# Mus musculus Rnaseh2b (Ribonuclease H2 subunit B) [Q80ZV0]

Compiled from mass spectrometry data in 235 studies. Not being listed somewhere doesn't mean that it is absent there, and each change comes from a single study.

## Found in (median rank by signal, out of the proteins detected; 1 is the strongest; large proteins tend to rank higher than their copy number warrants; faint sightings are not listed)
- bone marrow inflammatory monocytes; #670 of 6700 (1 study)
- intestinal crypts; #970 of 4100 (1 study)
- immortalized macrophages; #1200 of 4900 (1 study)
- Th2 cells; #1600 of 7200 (2 studies, 1000 to 2100)
- pluripotent stem cells; #1600 of 7000 (1 study)
- neural stem cells; #1600 of 6200 (2 studies)
- pancreatic cancer organoids; #1400 of 5100 (1 study)
- neuroblastoma tumor; #1800 of 8200 (2 studies, 1600 to 2100)
- lineage-negative bone marrow cells; #1300 of 4000 (1 study)
- neural progenitor cells; #1300 of 4000 (2 studies, 680 to 2000)
- thymus; #1900 of 7800 (3 studies, 1600 to 2500)
- CD4+ T cells; #1800 of 7100 (6 studies, 1300 to 3200)
- bone marrow pro/pre-B cells; #1400 of 4200 (1 study)
- embryo head; #1900 of 7400 (1 study)
- blood progenitor cells; #2100 of 8300 (1 study)
- T cells; #1900 of 6100 (3 studies, 1600 to 2000)
- T-cell blasts; #1500 of 4100 (1 study)
- spinal cord macrophages; #2200 of 8400 (1 study)
- cytotoxic T cells; #1900 of 6600 (5 studies, 1800 to 2500)
- colon (Mus musculus with Citrobacter rodentium); #1700 of 4700 (1 study)
- BMA3.1A7 cells; #1900 of 5500 (1 study)
- bone marrow monocytes; #1600 of 4100 (1 study)
- CD8+ T cells; #2100 of 6700 (12 studies, middle half 1800 to 2300)
- retinal progenitor cells; #1700 of 4700 (1 study)
- preCFU-E bone marrow progenitors; #1700 of 4400 (1 study)
- preMegE bone marrow progenitors; #1700 of 4200 (1 study)
- ML-1 cells; #2200 of 7000 (1 study)
- Hoxb8-FL cells; #1300 of 2600 (1 study)
- mast cells; #2100 of 6600 (1 study)
- Th17 cells; #2100 of 6000 (1 study)
- peritoneal mast cells; #1900 of 4700 (1 study)
- embryonic cerebral cortex; #2100 of 6200 (2 studies, 1800 to 2400)
- activated splenocytes; #1900 of 5000 (1 study)
- leukemia stem cells; #2200 of 6100 (2 studies, 1600 to 2700)
- immortalized bone marrow-derived macrophages; #1800 of 3900 (4 studies, 1700 to 2900)
- blastocyst; #2100 of 5200 (2 studies, 2000 to 2100)
- spinal cord stem cell cultures; #2000 of 4900 (1 study)
- bone marrow; #2300 of 6200 (3 studies, 1500 to 2500)
- posterior presomitic mesoderm; #2500 of 7400 (1 study)
- spleen; #2400 of 7000 (10 studies, middle half 1800 to 3300)
- naive CD4+ T cells; #1900 of 4200 (2 studies, 1600 to 2200)
- spermatocytes; #2400 of 7000 (1 study)
- natural killer cells; #2000 of 4600 (2 studies, 1900 to 2100)
- spermatogonia; #2300 of 5900 (2 studies, 2100 to 2400)
- naive CD8+ T cells; #2000 of 4700 (2 studies, 2000 to 2100)
- Hoxb8 progenitor cells; #2100 of 4800 (1 study)
- lymph node T cells; #2500 of 7000 (1 study)
- AML cells; #2300 of 5600 (1 study)
- RAW264.7 cells (Mus musculus with Streptococcus suis); #1600 of 2800 (1 study)
- lung tumor; #2000 of 4400 (1 study)
- anterior presomitic mesoderm; #2700 of 7500 (1 study)
- E0771 cells; #2400 of 6000 (1 study)
- embryonic stem cells; #2300 of 5100 (22 studies, middle half 1500 to 2600)
- somites; #2800 of 7500 (1 study)
- MutuDC cells; #2700 of 6400 (1 study)
- GT1-7 cells; #2000 of 3700 (1 study)
- neocortex; #2400 of 5100 (1 study)
- pre-B cells; #1900 of 3100 (1 study)
- forearm bone; #2700 of 6400 (1 study)
- spleen B cells; #2600 of 5900 (2 studies, 2200 to 3000)
- IMG microglial cells; #3000 of 7700 (2 studies, 2600 to 3300)
- lung neutrophils; #2200 of 4200 (1 study)
- pelvis; #2700 of 6100 (1 study)
- peritoneal macrophages; #2800 of 6800 (1 study)
- testis; #3300 of 8900 (2 studies, 3100 to 3500)
- bone marrow neutrophils; #2300 of 4200 (1 study)
- B cells; #2900 of 6800 (2 studies, 2800 to 3000)
- MIN6 cells; #3200 of 8300 (1 study)
- femur; #2800 of 6200 (1 study)
- hematopoietic progenitor cells; #2800 of 6600 (1 study)
- microglia; #3000 of 7200 (4 studies, 1500 to 4100)
- NIH-3T3 cells; #2900 of 6800 (3 studies, 2700 to 3200)
- BV-2 cells; #2800 of 6200 (3 studies, 1800 to 2900)
- head; #2700 of 5800 (1 study)
- RAW264.7 cells; #2700 of 5500 (2 studies, 2500 to 2800)
- pancreatic epithelial cells; #2600 of 5400 (1 study)
- glomerulus; #2800 of 6200 (2 studies, 2200 to 3400)
- MH22a cells; #2800 of 6300 (1 study)
- C2C12 cells; #3000 of 7200 (1 study)
- calvaria; #2500 of 4600 (1 study)
- induced regulatory T cells; #2200 of 3800 (1 study)
- spinal cord neural stem cells; #2700 of 5400 (1 study)
- Hoxb8-derived neutrophils; #2300 of 3900 (1 study)
- embryonic fibroblasts; #2900 of 6400 (15 studies, middle half 2500 to 3400)
- alveolar macrophages; #2400 of 4000 (1 study)
- blood myeloid cells; #2900 of 6000 (1 study)
- Ba/F3 cells; #2700 of 4900 (3 studies, 2000 to 3000)
- embryo; #2900 of 5700 (1 study)
- cardiac outflow tract; #3100 of 6200 (1 study)
- MEF cells; #2800 of 5100 (1 study)
- skin fibroblasts; #3000 of 5400 (1 study)
- inhibitory forebrain neurons; #2500 of 3800 (1 study)
- CGR8 cells; #3200 of 6000 (1 study)
- B16-F10 cells; #3600 of 7400 (1 study)
- CLU177 cells; #2700 of 4100 (1 study)
- gastruloids; #3000 of 5000 (1 study)
- activated B cells; #3700 of 7800 (2 studies, 2500 to 4900)
- splenic red pulp macrophages; #3400 of 6400 (1 study)
- B16 cells; #3200 of 5600 (1 study)
- J774A.1 cells; #3300 of 5900 (1 study)
- bone marrow-derived macrophages; #3400 of 6300 (6 studies, 1800 to 4400)
- muscle stem cells; #3300 of 5900 (2 studies, 2400 to 4200)
- intestinal epithelial cells; #3700 of 7300 (1 study)
- γδT17 cells; #3400 of 6100 (1 study)
- cortical neurons; #3200 of 5500 (3 studies, 1200 to 5700)
- marginal zone B cells; #3100 of 4900 (1 study)
- splenic marginal zone B cells; #3100 of 4900 (1 study)
- cortical cultures; #2900 of 4200 (1 study)
- cancer-associated fibroblasts; #3400 of 5500 (1 study)
- Hoxb8-derived macrophages; #3300 of 5100 (2 studies, 2700 to 3900)
- colon; #4500 of 9400 (2 studies, 3400 to 5500)
- preosteoclasts; #3400 of 5600 (1 study)
- small cell lung cancer cells; #3500 of 5700 (1 study)
- tenocytes; #3700 of 6200 (1 study)
- ovary; #4200 of 7900 (1 study)
- LLC cells; #3500 of 5500 (1 study)
- N9 microglia; #3800 of 6300 (1 study)
- lung adenocarcinoma cells; #3800 of 5500 (1 study)
- stomach; #4600 of 8000 (2 studies, 4500 to 4800)
- colon epithelial cells; #4300 of 6800 (3 studies, 3100 to 5400)
- fibroblasts; #4700 of 7900 (1 study)
- liver; #4600 of 7400 (13 studies, middle half 3200 to 5100)
- paw skin; #4500 of 6900 (2 studies, 4300 to 4700)
- lung; #4900 of 8200 (4 studies, 4000 to 6300)
- kidney; #4700 of 7500 (4 studies, 3400 to 5500)
- heart; #4500 of 6800 (2 studies, 4500 to 4600)
- pancreatic cancer cells; #4600 of 7100 (1 study)
- glomeruli; #5500 of 9700 (1 study)
- kidney tubules; #4500 of 6600 (1 study)
- intestine; #5000 of 8000 (1 study)
- brain; #5600 of 8800 (2 studies, 4400 to 6700)
- thoracic aorta; #5400 of 7900 (1 study)
- Hepa 1-6 cells; #5400 of 7800 (1 study)

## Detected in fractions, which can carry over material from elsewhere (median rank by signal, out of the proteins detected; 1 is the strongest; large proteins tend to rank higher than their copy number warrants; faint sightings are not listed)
- brain endothelial cells, extracellular vesicles; #990 of 4900 (1 study)
- embryonic stem cells, chromatin; #1500 of 7900 (1 study)
- bone marrow, membranes; #2200 of 8500 (1 study)
- bone marrow, cytoplasm; #2100 of 7300 (1 study)

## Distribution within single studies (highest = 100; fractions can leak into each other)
- thymus 100, spleen 46
- blastocyst 100, morula 28, 8-cell embryo 19, late 1-cell embryo 17, down to late 2-cell embryo 6
- BV-2 cells 100, microglia 57, cultured microglia 6
- bone marrow 100, spleen 65, large intestine 27, stomach 23, down to brain 10
- fractions of neural stem cells: cytosol 100, whole 75, nucleus 41

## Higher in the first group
- anti-CD40 (40 h) vs naive — B cells purified from lymph nodes of adult C57BL/6 mice — 1.7x (n=3)
- anti-CD40 + IL-4 (40 h) vs naive — B cells purified from lymph nodes of adult C57BL/6 mice — 1.5x (n=3)
- anti-IgM (40 h) vs naive — B cells purified from lymph nodes of adult C57BL/6 mice — 2.8x (n=3)
- anti-IgM + anti-CD40 (40 h) vs naive — B cells purified from lymph nodes of adult C57BL/6 mice — 3x (n=3); this study has 2 more such comparisons
- high-fat diet vs normal chow diet — interscapular brown adipose tissue of mice — 1.5x (n=4)
- CD3/CD28 stimulation for 48 h vs not stimulated, Foxk1 knockout — CD8+ T cells from wild-type mice — 1.7x (n=4)
- day 3 vs day 0 of reprogramming, wild-type — mouse embryonic fibroblasts and early iPSC colonies during reprogramming with Yamanaka factors — 2.5x (n=3)
- day 3 vs day 0 of reprogramming, CYLD-deficient — mouse embryonic fibroblasts and early iPSC colonies during reprogramming with Yamanaka factors — 1.9x (n=3)
- 2i + LIF medium vs serum + LIF medium — chromatin purified by SPACE from 46C mouse embryonic stem cells — 2.7x (n=2)
- hepatocyte Tsc1 knockout vs wild type — livers of adult female mice after 24 h fasting — 1.4x (n=4)
- hepatocyte Tsc1 knockout with RagA GTP vs wild type — livers of adult female mice after 24 h fasting — 1.4x (n=4)
- high-fat diet vs normal chow diet — liver of mice — 1.5x (n=8)
- bleomycin (21 days) vs PBS, in wild type — lung of adult C57BL/6J mice — 1.6x (n=3)
- APP NL-G-F knock-in vs wild type, 12 months old — CD11b-positive microglia isolated from cerebrum of mice — 2.3x (n=3)
- Pkp2 conditional knockout vs control — right ventricle of mice — 1.8x (n=5)
- spared nerve injury vs sham surgery, 14 days after — sciatic nerve of 4-week-old male mice — 1.7x (n=6)

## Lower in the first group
- TLR9 ligand added vs none, in wild-type B cells stimulated with anti-IgM and anti-CD40 — splenic CD23+ B cells from mice, purified and stimulated in vitro — 1.4x (n=4)
- TLR9 ligand added vs none, in Rock1 knockout B cells stimulated with anti-IgM and anti-CD40 — splenic CD23+ B cells from mice, purified and stimulated in vitro — 1.4x (n=4)
- Compound 27 Elovl1 inhibitor (5 days) vs vehicle — cytoplasmic fraction of bone marrow cells from INR leukemic mice co-cultured with bone marrow endothelial cells — 1.9x (n=3)
- Compound 27 Elovl1 inhibitor (7 days) vs vehicle — membrane fraction of bone marrow cells from INR leukemic mice co-cultured with bone marrow endothelial cells — 2.6x (n=3)
- leukemia with heterozygous mutant IL7R vs control pro/pre-B cells — sorted CD45-intermediate B220-intermediate IgM-negative pro- and pre-B cell precursors from bone marrow of mice — 1.5x (n=3)
- CD3/CD28 activation for 48 h vs non-stimulated, empty vector — primary CD4+ T cells from mice transduced with an empty vector — 1.6x (n=4)
- Beng50 vs untreated, wild-type cells — cultured mouse cells with wild-type ZNG1 — 1.5x (n=4)
- CYLD-deficient vs wild-type, day 3 of reprogramming — mouse embryonic fibroblasts and early iPSC colonies during reprogramming with Yamanaka factors — 2.5x (n=3)
- CYLD-deficient vs wild-type, day 4 of reprogramming — mouse embryonic fibroblasts and early iPSC colonies during reprogramming with Yamanaka factors — 2.1x (n=3)
- 48 h of epiblast-like cell induction vs untreated — mouse embryonic stem cells (E14TG2a) differentiated towards epiblast-like cells — 1.7x (n=4)
- 72 h of epiblast-like cell induction vs untreated — mouse embryonic stem cells (E14TG2a) differentiated towards epiblast-like cells — 1.8x (n=4)
- 2iL to serum/LIF for 1 day vs 2iL — mouse E14Tg2a embryonic stem cells — 1.8x (n=3)
- 2iL to serum/LIF for 3 days vs 2iL — mouse E14Tg2a embryonic stem cells — 1.7x (n=3)
- 2iL to serum/LIF for 7 days vs 2iL — mouse E14Tg2a embryonic stem cells — 1.6x (n=3)
- dTAG-V1 (24 h) vs DMSO — ZFP143-FKBP knock-in E14 mouse embryonic stem cells — 1.8x (n=4)
- differentiated enterocyte-like state (Wnt inhibition with IWP-2) vs crypt-like state (Wnt stimulation with CHIR99021) — mini-gut organoids grown from mouse Lgr5+ intestinal stem cells in Matrigel — 1.9x (n=3)
- differentiated (Wnt inhibition, IWP-2) vs crypt-like (Wnt stimulation, CHIR99021) — mini-gut organoids grown in Matrigel from mouse Lgr5+ intestinal stem cells — 2x (n=3)
- 4 weeks vs 1 week of age — kidney of C57BL/6J mice — 1.8x (n=10)
- Adh5 knockout vs wild type, both bleomycin-treated — lung of adult C57BL/6J mice — 1.4x (n=3)
- IL-4 and IL-33 vs untreated — cultured primary mouse mast cells — 1.6x (n=4)
- IgE, IL-4 and IL-33 vs untreated — cultured primary mouse mast cells — 1.9x (n=4)
- E15.5 vs E14 — neocortex lysate of CD-1 mice — 1.9x (n=3)
- P0 vs E17 — neocortex lysate of CD-1 mice — 1.9x (n=3)
- cycloheximide vs control — mouse NIH/3T3 fibroblasts — 1.7x (n=4)
- LPS vs untreated, in ROSA control knockout cells — RAW264.7-Dox-Cas9 mouse macrophage cells with Cas9 induced by doxycycline — 2.4x (n=3)
- zygotene vs leptotene spermatocytes — sorted male germ cells from mouse testis — 1.6x (n=3)
- early diplotene vs late pachytene spermatocytes — sorted male germ cells from mouse testis — 7.7x (n=3)
- 4 weeks vs 1 week of age — spleen of C57BL/6J mice — 1.8x (n=10)

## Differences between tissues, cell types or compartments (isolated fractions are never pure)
- kidney vs brain — Mus musculus — 1.6x higher (n=2)
- liver vs brain — Mus musculus — 1.6x higher (n=2)
- nucleus vs whole cell input — mouse neural stem cells — 1.9x lower (n=4)
- nucleus vs cytosol — mouse neural stem cells — 2.6x lower (n=4)
- TIS vs parental cell lysate — Mus musculus T-cell blasts — quantified only in CD4 T cells (n=3)
- exosomes vs parental cell lysate — Mus musculus T-cell blasts — 10x lower (n=3)
- TIS vs parental cell lysate — Mus musculus T-cell blasts — 14x lower (n=3)
- exosomes vs parental cell lysate — Mus musculus T-cell blasts — 2.5x lower (n=3)
- thymus vs spleen — Mus musculus — 1.9x higher (n=3)